parp1 Poly [ADP-ribose] polymerase 1 in Xenopus laevis [P31669]

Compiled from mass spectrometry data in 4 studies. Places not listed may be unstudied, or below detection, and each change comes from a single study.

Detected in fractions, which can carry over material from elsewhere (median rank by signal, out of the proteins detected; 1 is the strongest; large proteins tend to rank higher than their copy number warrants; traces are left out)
- egg extract, chromatin; #6 of 1100 (2 studies, 3 to 10)
- egg extract, sucrose gradient fraction; #500 of 2000 (1 study)

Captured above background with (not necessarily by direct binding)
- DNA-bead pull-downs from Xenopus laevis egg extract | DNA beads vs control | 6× (n=4)